Title: Myl6 Myosin light polypeptide 6, Rattus norvegicus

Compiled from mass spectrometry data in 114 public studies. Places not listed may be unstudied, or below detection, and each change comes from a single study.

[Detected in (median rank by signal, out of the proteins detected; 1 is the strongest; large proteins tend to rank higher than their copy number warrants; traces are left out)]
bone marrow mesenchymal stromal cells [rank 22 of 7300 (1 study)]
lung [rank 19 of 5100 (3 studies, 18 to 180)]
colon [rank 13 of 1800 (1 study)]
spleen [rank 18 of 2600 (1 study)]
tibialis anterior muscle [rank 13 of 640 (1 study)]
glomerulus [rank 41 of 6200 (1 study)]
primitive heart tube [rank 89 of 7100 (1 study)]
blood [rank 43 of 1400 (1 study)]
astrocytes [rank 55 of 2200 (2 studies, 53 to 57)]
prostate [rank 75 of 3900 (1 study)]
atrial cardiomyocytes [rank 91 of 4400 (1 study)]
cardiac fibroblasts [rank 83 of 2800 (1 study)]
ovary [rank 88 of 2400 (1 study)]
kidney tubules [rank 160 of 5900 (1 study)]
PC12 cells [rank 130 of 3600 (3 studies, 130 to 500)]
periodontal ligament [rank 33 of 190 (1 study)]
kidney [rank 160 of 4000 (6 studies, 81 to 520)]
thymus [rank 160 of 3800 (1 study)]
testis [rank 170 of 3000 (4 studies, 100 to 210)]
C6 cells [rank 110 of 1100 (2 studies, 78 to 140)]
spinal dorsal horn [rank 160 of 1700 (1 study)]
cerebellar white matter [rank 270 of 4900 (1 study)]
trigeminal ganglion [rank 270 of 4800 (1 study)]
biotube graft [rank 160 of 1600 (1 study)]
heart primordium [rank 360 of 7200 (1 study)]
cerebellum molecular layer [rank 310 of 5100 (1 study)]
skeletal muscle [rank 220 of 2600 (2 studies, 110 to 320)]
heart ventricle [rank 210 of 2100 (1 study)]
cortical neurons [rank 280 of 3300 (2 studies, 250 to 310)]
NR8383 macrophages [rank 200 of 1300 (1 study)]
ependymal cells [rank 190 of 1100 (1 study)]
bronchoalveolar lavage fluid [rank 140 of 470 (1 study)]
brain [rank 370 of 3100 (6 studies, 200 to 540)]
cardiomyocytes [rank 370 of 3000 (3 studies, 120 to 790)]
RCS cells [rank 390 of 3400 (1 study)]
heart [rank 320 of 2100 (13 studies, middle half 130 to 460)]
NR8383 cells [rank 430 of 3700 (2 studies, 220 to 650)]
spinal cord [rank 540 of 5500 (4 studies, 310 to 2400)]
muscle [rank 300 of 1400 (1 study)]
INS-1 cells [rank 580 of 5000 (1 study)]
INS-1 832/13 cells [rank 480 of 3200 (1 study)]
liver [rank 500 of 3300 (13 studies, middle half 310 to 610)]
right ventricle [rank 280 of 1000 (1 study)]
heart left ventricle [rank 540 of 3300 (5 studies, 180 to 710)]
hippocampus [rank 660 of 4400 (9 studies, middle half 470 to 790)]
INS-1E cells [rank 810 of 6300 (2 studies, 390 to 1200)]
primary hepatocytes [rank 490 of 2200 (1 study)]
liver microtissues [rank 320 of 880 (1 study)]
neurointermediate lobe of pituitary [rank 930 of 7400 (2 studies, 760 to 1100)]
nucleus accumbens [rank 850 of 5900 (2 studies, 760 to 940)]
urine [rank 520 of 1900 (1 study)]
visual cortex [rank 540 of 1900 (1 study)]
neocortex [rank 710 of 3300 (1 study)]
medial amygdala [rank 870 of 4500 (1 study)]
gastrocnemius muscle [rank 260 of 400 (1 study)]
oligodendrocyte precursor cells [rank 780 of 3400 (1 study)]
submandibular gland [rank 930 of 4700 (1 study)]
cardiomyocyte-neuron co-culture [rank 720 of 2500 (1 study)]
Sertoli cells [rank 960 of 4400 (1 study)]
lateral septum [rank 910 of 3800 (1 study)]
plantaris muscle [rank 570 of 1100 (1 study)]
skin [rank 480 of 780 (1 study)]
cultured neuronal cells [rank 1500 of 6300 (1 study)]
medial prefrontal cortex [rank 1300 of 4500 (1 study)]
frontal cortex [rank 1700 of 5800 (2 studies, 1300 to 2100)]
R28 cells [rank 1700 of 4200 (1 study)]

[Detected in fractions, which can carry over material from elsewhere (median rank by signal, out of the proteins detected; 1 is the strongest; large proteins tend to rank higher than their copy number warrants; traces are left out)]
liver, microsomes [rank 10 of 5400 (1 study)]
spleen, extracellular matrix extract [rank 14 of 480 (1 study)]
NR8383 cells, culture medium [rank 80 of 450 (1 study)]
NR8383 macrophages, culture medium [rank 110 of 540 (1 study)]
INS-1E cells, cytoplasm [rank 400 of 6800 (1 study)]
right ventricle, mitochondria [rank 250 of 2500 (1 study)]
spermatids, manchette [rank 210 of 1700 (1 study)]
PC12 cells, culture medium [rank 270 of 1600 (2 studies, 120 to 420)]
C6 cells, culture medium [rank 170 of 630 (1 study)]
cardiomyocytes, membranes and myofilaments [rank 300 of 1500 (1 study)]
cultured neuronal cells, culture medium [rank 600 of 2900 (1 study)]
striatum, membranes [rank 700 of 2400 (1 study)]
brain, synaptic vesicles [rank 820 of 3200 (1 study)]
hippocampus, synaptoneurosomes [rank 1100 of 3800 (1 study)]
INS-1E cells, nucleus [rank 2300 of 9300 (1 study)]

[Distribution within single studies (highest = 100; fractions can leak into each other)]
spleen 100, lung 83, kidney 38, liver 27, down to skeletal muscle 12
lung 100, kidney 43, skeletal muscle 33, testis 21
kidney 100, liver 65, testis 48, brain 45
fractions of INS-1E cells: cytoplasm 100, whole 20, nucleus 10, membranes 6

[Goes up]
myocardial infarction vs sham operation, 15 days after operation [heart tissue of rats]: 2.5-fold (n=3)
15 days vs day of myocardial infarction, untreated [heart tissue of rats]: 1.7-fold (n=3)
VAMP7 knockout vs wild type [secreted proteins in the culture medium of rat PC12 cells]: 2.7-fold (n=3)

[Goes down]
3 days of differentiation vs undifferentiated myoblasts [membrane-enriched fraction of rat L6 myoblast cell line differentiated into myotubes]: 1.5-fold (n=3)
7-day myotubes vs undifferentiated myoblasts [membrane-enriched fraction of rat L6 myoblast cell line differentiated into myotubes]: 2.9-fold (n=3)
Torin1 vs untreated, Fam134a/b/c triple knockout [rat RCS chondrosarcoma cells]: 1.6-fold (n=4)

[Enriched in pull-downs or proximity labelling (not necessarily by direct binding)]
biotinylated (+H2O2) vs non-activated (-H2O2) Cavβ2b-APEX2 pull-down [streptavidin pull-downs from adult rat cardiomyocytes expressing Cavβ2b-V5-APEX2, treated with biotin-phenol]: quantified only in with H2O2 (n=3)
PDE2A2-mCherry pull-down vs mCherry alone [RFP-Trap pull-downs from neonatal rat ventricular myocytes]: 2.5-fold (n=3)
PDE3A1-mCherry pull-down vs mCherry alone [RFP-Trap pull-downs from neonatal rat ventricular myocytes]: 3.3-fold (n=3)
PDE3A2-mCherry pull-down vs mCherry alone [RFP-Trap pull-downs from neonatal rat ventricular myocytes]: 3.7-fold (n=3)

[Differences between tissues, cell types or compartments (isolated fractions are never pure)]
brain vs liver [Rattus norvegicus]: 1.5-fold lower (n=3)
C6 glioma cells vs astrocytes [Rattus norvegicus]: 1.7-fold lower (n=11)
cytoplasm vs total lysate [Rattus norvegicus INS-1E cells]: 3.3-fold higher (n=3)
membrane fraction vs total lysate [Rattus norvegicus INS-1E cells]: 4.2-fold lower (n=3)
nucleus vs total lysate [Rattus norvegicus INS-1E cells]: 2.1-fold lower (n=3)
tubules vs glomeruli, after ex vivo perifusion [Rattus norvegicus]: 2.2-fold lower (n=3)
lung vs kidney [Rattus norvegicus]: 2.2-fold higher (n=4)
skeletal muscle vs liver, both fresh frozen [Rattus norvegicus]: 1.6-fold lower (n=4)
testis vs kidney [Rattus norvegicus]: 2-fold lower (n=4)